# Asparagine (entries 1 to 257 of 771)

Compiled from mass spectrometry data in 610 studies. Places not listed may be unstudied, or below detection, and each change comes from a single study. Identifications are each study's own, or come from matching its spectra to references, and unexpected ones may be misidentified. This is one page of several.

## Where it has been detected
- blood plasma (Homo sapiens) | 64 studies
- liver (Mus musculus) | 37 studies
- blood serum (Mus musculus) | 34 studies
- blood serum (Homo sapiens) | 32 studies
- blood plasma (Mus musculus) | 25 studies
- heart (Mus musculus) | 15 studies
- feces (Homo sapiens) | 13 studies
- urine (Homo sapiens) | 12 studies
- kidney (Mus musculus) | 11 studies
- cecal contents (Mus musculus) | 11 studies
- feces (Mus musculus) | 10 studies
- infected red blood cells (Plasmodium falciparum with Homo sapiens) | 9 studies
- cultured cells (Escherichia coli) | 8 studies
- skeletal muscle (Mus musculus) | 8 studies
- K562 cells (Homo sapiens) | 7 studies
- lung (Mus musculus) | 7 studies
- gastrocnemius muscle (Mus musculus) | 7 studies
- blood plasma (Rattus norvegicus) | 7 studies
- liver (Rattus norvegicus) | 7 studies
- cultured cells (Saccharomyces cerevisiae) | 7 studies
- cerebrospinal fluid (Homo sapiens) | 6 studies
- red blood cells (Homo sapiens) | 6 studies
- bone marrow-derived macrophages (Mus musculus) | 6 studies
- brain (Mus musculus) | 6 studies
- liver (Homo sapiens) | 5 studies
- blood (Homo sapiens) | 5 studies
- MCF7 cells (Homo sapiens) | 5 studies
- urine (Mus musculus) | 5 studies
- cerebrospinal fluid (Mus musculus) | 5 studies
- spleen (Mus musculus) | 5 studies
- hippocampus (Mus musculus) | 5 studies
- feces (microbial community with Homo sapiens) | 5 studies
- left ventricle (Homo sapiens) | 4 studies
- MDA-MB-231 cells (Homo sapiens) | 4 studies
- CD8+ T cells (Mus musculus) | 4 studies
- blood serum (Rattus norvegicus) | 4 studies
- skeletal muscle (Bos taurus) | 3 studies
- whole body (Drosophila melanogaster) | 3 studies
- skeletal muscle (Homo sapiens) | 3 studies
- U2OS cells (Homo sapiens) | 3 studies
- HEK293T cells (Homo sapiens) | 3 studies
- HEK293 cells (Homo sapiens) | 3 studies
- retina (Mus musculus) | 3 studies
- quadriceps muscle (Mus musculus) | 3 studies
- colon (Mus musculus) | 3 studies
- cecum (Mus musculus) | 3 studies
- hippocampus (Rattus norvegicus) | 3 studies
- cultured cells (Streptococcus mutans) | 3 studies
- leaf (Zea mays) | 3 studies
- seedling (Arabidopsis thaliana) | 2 studies
- leaf (Arabidopsis thaliana) | 2 studies
- root (Arabidopsis thaliana) | 2 studies
- L1 larva (Caenorhabditis elegans) | 2 studies
- larva (Danio rerio) | 2 studies
- liver (Danio rerio) | 2 studies
- head (Drosophila melanogaster) | 2 studies
- cultured cells (Fusobacterium nucleatum) | 2 studies
- breast cancer cell lines (Homo sapiens) | 2 studies
- kidney cancer cell lines (Homo sapiens) | 2 studies
- liver cancer cell lines (Homo sapiens) | 2 studies
- prostate cancer cell lines (Homo sapiens) | 2 studies
- pancreas (Homo sapiens) | 2 studies
- MDA-MB-468 cells (Homo sapiens) | 2 studies
- AML cell lines (Homo sapiens) | 2 studies
- vitreous humor (Homo sapiens) | 2 studies
- PC-3 cells (Homo sapiens) | 2 studies
- multiple myeloma cells (Homo sapiens) | 2 studies
- platelets (Homo sapiens) | 2 studies
- CAR T cells (Homo sapiens) | 2 studies
- xenograft tumor (Homo sapiens with Mus musculus) | 2 studies
- A375 cells (Homo sapiens) | 2 studies
- right ventricle (Homo sapiens) | 2 studies
- SEM cells (Homo sapiens) | 2 studies
- embryo (Hordeum vulgare) | 2 studies
- leaf (Lactuca sativa) | 2 studies
- bone marrow (Mus musculus) | 2 studies
- placenta (Mus musculus) | 2 studies
- soleus muscle (Mus musculus) | 2 studies
- small intestine contents (Mus musculus) | 2 studies
- cecal contents (Mus musculus with Clostridium sporogenes) | 2 studies
- feces (Mus musculus with Clostridium sporogenes) | 2 studies
- urine (Mus musculus with Clostridium sporogenes) | 2 studies
- heart ventricle (Mus musculus) | 2 studies
- brown adipose tissue (Mus musculus) | 2 studies
- CD4+ T cells (Mus musculus) | 2 studies
- cerebral cortex (Mus musculus) | 2 studies
- frontal cortex (Mus musculus) | 2 studies
- cortex (Mus musculus) | 2 studies
- leaf (Oryza sativa) | 2 studies
- heart (Rattus norvegicus) | 2 studies
- right ventricle (Rattus norvegicus) | 2 studies
- cultured cells (Staphylococcus aureus) | 2 studies
- feces (microbial community with Mus musculus) | 2 studies
- sea ice (microbial community) | 2 studies
- seawater (microbial community) | 2 studies
- surface seawater (microbial community) | 2 studies
- eggs (Aedes albopictus) | 1 study
- edible part (Allium cepa) | 1 study
- edible part (Allium sativum) | 1 study
- whole animal (Aphaenogaster picea) | 1 study
- gut (Apis mellifera) | 1 study
- brain (Apis mellifera) | 1 study
- shoot (Arabidopsis thaliana) | 1 study
- seedling shoots (Arabidopsis thaliana) | 1 study
- inflorescence (Arabidopsis thaliana) | 1 study
- cultured cells (Auxenochlorella protothecoides) | 1 study
- merozoites (Babesia divergens) | 1 study
- cultured cells (Bacillus subtilis) | 1 study
- cultured cells (Beauveria bassiana) | 1 study
- edible part (Beta vulgaris) | 1 study
- blood serum (Bos indicus) | 1 study
- blood serum (Bos taurus) | 1 study
- blood plasma (Bos taurus) | 1 study
- uterine fluid (Bos taurus) | 1 study
- root (Brassica napus with Plasmodiophora brassicae) | 1 study
- seedling (Brassica napus with Plasmodiophora brassicae) | 1 study
- leaf (Brassica nigra) | 1 study
- whole animal (Caenorhabditis elegans) | 1 study
- cultured cells (Candida albicans) | 1 study
- duodenum (Canis lupus familiaris) | 1 study
- ileum (Canis lupus familiaris) | 1 study
- biceps femoris muscle (Canis lupus familiaris) | 1 study
- long digital extensor muscle (Canis lupus familiaris) | 1 study
- blood serum (Canis lupus familiaris) | 1 study
- MDCK cells (Canis lupus familiaris) | 1 study
- blood plasma (Capra hircus) | 1 study
- milk (Capra hircus) | 1 study
- edible part (Capsicum annuum) | 1 study
- whole larvae (Centroptilum triangulifer) | 1 study
- protonema (Ceratodon purpureus) | 1 study
- cultured cells (Chlamydomonas reinhardtii) | 1 study
- mother bulb (Corydalis yanhusuo) | 1 study
- son bulb (Corydalis yanhusuo) | 1 study
- root (Cynodon transvaalensis with Belonolaimus longicaudatus) | 1 study
- embryo (Danio rerio) | 1 study
- brain (Danio rerio) | 1 study
- eye (Danio rerio) | 1 study
- fin (Danio rerio) | 1 study
- heart (Danio rerio) | 1 study
- intestine (Danio rerio) | 1 study
- muscle (Danio rerio) | 1 study
- blood serum (Danio rerio) | 1 study
- edible part (Daucus carota) | 1 study
- larva (Drosophila melanogaster) | 1 study
- whole body (Drosophila pseudoobscura) | 1 study
- whole body (Drosophila sechellia) | 1 study
- whole body (Drosophila simulans) | 1 study
- larva (Duponchelia fovealis) | 1 study
- larva (Duponchelia fovealis with Beauveria bassiana) | 1 study
- cultured cells (Eggerthella lenta) | 1 study
- fruit (Eriobotrya japonica) | 1 study
- feces (Felis catus) | 1 study
- edible part (Fragaria x ananassa) | 1 study
- fruit (Fragaria x ananassa) | 1 study
- cultured cells (Fragilariopsis cylindrus) | 1 study
- latex (Hevea brasiliensis) | 1 study
- autonomic ganglia cancer cell lines (Homo sapiens) | 1 study
- biliary tract cancer cell lines (Homo sapiens) | 1 study
- bone cancer cell lines (Homo sapiens) | 1 study
- central nervous system cancer cell lines (Homo sapiens) | 1 study
- endometrium cancer cell lines (Homo sapiens) | 1 study
- haematopoietic and lymphoid cancer cell lines (Homo sapiens) | 1 study
- large intestine cancer cell lines (Homo sapiens) | 1 study
- lung cancer cell lines (Homo sapiens) | 1 study
- esophagus cancer cell lines (Homo sapiens) | 1 study
- ovary cancer cell lines (Homo sapiens) | 1 study
- pancreas cancer cell lines (Homo sapiens) | 1 study
- pleura cancer cell lines (Homo sapiens) | 1 study
- salivary gland cancer cell lines (Homo sapiens) | 1 study
- skin cancer cell lines (Homo sapiens) | 1 study
- soft tissue cancer cell lines (Homo sapiens) | 1 study
- stomach cancer cell lines (Homo sapiens) | 1 study
- thyroid cancer cells (Homo sapiens) | 1 study
- upper aerodigestive tract cancer cell lines (Homo sapiens) | 1 study
- urinary tract cancer cells (Homo sapiens) | 1 study
- scalp (Homo sapiens) | 1 study
- saliva (Homo sapiens) | 1 study
- pancreatic cyst fluid (Homo sapiens) | 1 study
- prostate (Homo sapiens) | 1 study
- bone marrow plasma (Homo sapiens) | 1 study
- HT-29 cells (Homo sapiens) | 1 study
- HepG2 cells (Homo sapiens) | 1 study
- B-cell ALL cell lines (Homo sapiens) | 1 study
- B-cell lymphoma cell lines (Homo sapiens) | 1 study
- CML cell lines (Homo sapiens) | 1 study
- Ewing sarcoma cell lines (Homo sapiens) | 1 study
- T-cell ALL cell lines (Homo sapiens) | 1 study
- T-cell lymphoma cell lines (Homo sapiens) | 1 study
- bile duct cancer cell lines (Homo sapiens) | 1 study
- chondrosarcoma cell lines (Homo sapiens) | 1 study
- colorectal cancer cell lines (Homo sapiens) | 1 study
- endometrial cancer cell lines (Homo sapiens) | 1 study
- esophageal cancer cell lines (Homo sapiens) | 1 study
- glioma cells (Homo sapiens) | 1 study
- other leukemia cell lines (Homo sapiens) | 1 study
- NSCLC cell lines (Homo sapiens) | 1 study
- small cell lung cancer cells (Homo sapiens) | 1 study
- Burkitt lymphoma cell lines (Homo sapiens) | 1 study
- diffuse large B-cell lymphoma cell lines (Homo sapiens) | 1 study
- Hodgkin lymphoma cell lines (Homo sapiens) | 1 study
- medulloblastoma cell lines (Homo sapiens) | 1 study
- melanoma cell lines (Homo sapiens) | 1 study
- mesothelioma cell lines (Homo sapiens) | 1 study
- neuroblastoma cell lines (Homo sapiens) | 1 study
- osteosarcoma cell lines (Homo sapiens) | 1 study
- ovarian cancer cell lines (Homo sapiens) | 1 study
- pancreatic cancer cell lines (Homo sapiens) | 1 study
- skin fibroblasts (Homo sapiens) | 1 study
- foreskin (Homo sapiens) | 1 study
- HTR-8/SVneo cells (Homo sapiens) | 1 study
- blood serum (Homo sapiens with Plasmodium falciparum) | 1 study
- fibroblasts (Homo sapiens) | 1 study
- OVCAR-8 cells (Homo sapiens) | 1 study
- NCI/ADR-RES cells (Homo sapiens) | 1 study
- jejunum lumen (Homo sapiens) | 1 study
- 8988T cells (Homo sapiens) | 1 study
- melanoma xenograft tumor (Homo sapiens with Mus musculus) | 1 study
- blood platelets (Homo sapiens) | 1 study
- induced pluripotent stem cells (Homo sapiens) | 1 study
- pluripotent stem cells (Homo sapiens) | 1 study
- lung progenitor cells (Homo sapiens) | 1 study
- HaCaT cells (Homo sapiens) | 1 study
- HK-2 cells (Homo sapiens) | 1 study
- 786-O cells (Homo sapiens) | 1 study
- 786-M1A cells (Homo sapiens) | 1 study
- 786-M2A cells (Homo sapiens) | 1 study
- HOG cells (Homo sapiens) | 1 study
- brain organoids (Homo sapiens) | 1 study
- monocyte-derived macrophages (Homo sapiens) | 1 study
- monocyte-derived macrophages (Homo sapiens with Leishmania donovani) | 1 study
- midbrain organoids (Homo sapiens) | 1 study
- neutrophils (Homo sapiens) | 1 study
- thyroid (Homo sapiens) | 1 study
- hPSC-derived Schwann cells (Homo sapiens) | 1 study
- fallopian tube epithelial cells (Homo sapiens) | 1 study
- ovarian cancer cells (Homo sapiens) | 1 study
- BIN-67 cells (Homo sapiens) | 1 study
- UOK262 cells (Homo sapiens) | 1 study
- kidney perfusate (Homo sapiens) | 1 study
- amniotic fluid (Homo sapiens) | 1 study
- cerebellum (Homo sapiens) | 1 study
- inferior temporal gyrus (Homo sapiens) | 1 study
- ICC21 cells (Homo sapiens) | 1 study
- prostate tumor xenograft (Homo sapiens with Mus musculus) | 1 study
- SGBS adipocytes (Homo sapiens) | 1 study
- peripheral blood mononuclear cells (Homo sapiens) | 1 study
- tumor-associated myeloid cells (Homo sapiens) | 1 study
- colorectal cancer cells (Homo sapiens) | 1 study
- esophagus (Homo sapiens) | 1 study
- rectal tumor (Homo sapiens) | 1 study
- KURAMOCHI cells (Homo sapiens) | 1 study
- cortical organoids (Homo sapiens) | 1 study
- CD8 CAR-T cells (Homo sapiens) | 1 study
- primary tumor (Homo sapiens) | 1 study
- metastatic tumor (Homo sapiens) | 1 study
- tear fluid (Homo sapiens) | 1 study
- glioblastoma cells (Homo sapiens) | 1 study